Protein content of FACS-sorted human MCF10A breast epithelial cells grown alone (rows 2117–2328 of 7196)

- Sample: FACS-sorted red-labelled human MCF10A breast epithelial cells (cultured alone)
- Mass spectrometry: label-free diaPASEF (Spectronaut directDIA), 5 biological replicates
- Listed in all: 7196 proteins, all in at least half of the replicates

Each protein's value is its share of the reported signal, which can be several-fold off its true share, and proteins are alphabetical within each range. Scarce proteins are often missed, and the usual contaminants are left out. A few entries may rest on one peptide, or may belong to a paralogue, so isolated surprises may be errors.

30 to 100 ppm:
ABCF2; ADD1; ADSS1; AFDN; AGPAT5; AKAP1; AKAP17A; ALG8; ANKRD17; AQR; ARFIP2.
ARID1B; ARL3; ARMC10; ASF1B; ATXN10; ATXN3; AUP1; BASP1; BCCIP; BCL7C; BNIP1.
BTF3L4; CASP4; CASP8; CCDC50; CD2BP2; CDH1; CDK1; CDK5RAP3; CEP170; CHAMP1; CHD3.
CMAS; CMC1; CNN3; CNPY3; COA7; CRK; CRKL; CSNK2A1; CTNNBL1; CWC15; DBT.
DCTD; DCTN2; DCUN1D5; DHRS4; DHX36; DMPK; EIF2B2; EIF2D; EIPR1; ELAVL4; ELP3.
EMC8; EPHB4; ERBIN; EXOSC2; FAHD1; FAM3C; FBLIM1; FDX1; FHL2; FIP1L1; FIS1.
FXR2; GGPS1; GLDC; GNAQ; GOLGA2; GRM5; GSTT2/GSTT2B; HMGCL; ICAM1; IFIT5; IL18.
IMPA2; KDM3B; KDSR; KGD4; KIF2A; LAMB1; LIN7C; LPP; LRRC40; LSM12; LSM14A.
MAOB; MBOAT7; MCAT; MCU; MFAP1; MFN2; MMS19; MOB4; MPC2; MPZL1; MRPL53.
MRPS21; MTCH1; MTIF2; MTOR; NARS2; NCOA5; NCSTN; NDUFA8; NELFB; NENF; NKRF.
NLRP13; NOP10; NSA2; NT5DC1; NUBP2; NUP153; NUP160; NUP210; NUP37; NUP50; OSBP.
OTOG; PACSIN3; PAF1; PAK1; PBRM1; PCK2; PELP1; PEPD; PEX11B; PIGT; PIP4K2C.
PITPNA; PLCB3; PM20D2; POLDIP2; PPAN; PPIE; PPL; PPM1A; PPP1CC; PPP2CA; PRORP.
PRPSAP2; PSEN1; PSMD9; PTPA; PTRH2; RAB29; RAB35; RAB4A; RALA; RALB; RBFOX2.
RBM22; RDH14; RER1; RFC2; RFC4; RGS22; ROCK2; RPA2; RPL37; RPS24; SBNO1.
SCAF4; SCFD1; SEC23B; SEC24A; SERF2; SKIC3; SKP1; SLC27A4; SMAD4; SMARCB1; SNX9.
SPINT1; STX7; STXBP5; SURF4; SYMPK; TACC1; TBC1D9B; TBCD; THNSL1; THUMPD1; THYN1.
TJP1; TLK1; TMED4; TMEM11; TMEM214; TNFAIP2; TPD52L1; TRAM1; TRAPPC10; TRIM47; TRMT5.
TUBB2A; TUBGCP2; TYMP; UBE2Z; UBE3C; UTP25; WDR75; WDR82; WNK1; YAP1; YME1L1.
YTHDC1; ZC3H18; ZNF598.